Os07g0189700 – Os07g0189700 protein in Oryza sativa [Q6Z4D6]

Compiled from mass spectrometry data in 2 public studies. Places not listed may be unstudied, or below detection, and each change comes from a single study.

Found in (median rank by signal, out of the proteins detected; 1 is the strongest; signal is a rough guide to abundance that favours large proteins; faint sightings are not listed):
shoot (Oryza sativa with Rhizoctonia solani): no. 2900 of 4300 (1 study)
shoot: no. 3000 of 4300 (1 study)
leaf: no. 6700 of 10000 (1 study)